**Gallus gallus STAMBPL1, MPN domain-containing protein [E1BUJ2]**

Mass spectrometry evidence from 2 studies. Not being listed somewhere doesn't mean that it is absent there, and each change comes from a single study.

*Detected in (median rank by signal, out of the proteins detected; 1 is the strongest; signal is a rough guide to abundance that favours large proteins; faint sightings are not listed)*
• DT40 cells: no. 2900 of 6100 (1 study)

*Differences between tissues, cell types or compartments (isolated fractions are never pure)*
• migrasomes (collagen) vs cell body [Gallus gallus embryo cells]: 2x lower (n=3)
• migrasomes (trypsin) vs cell body [Gallus gallus embryo cells]: 1.6x lower (n=2)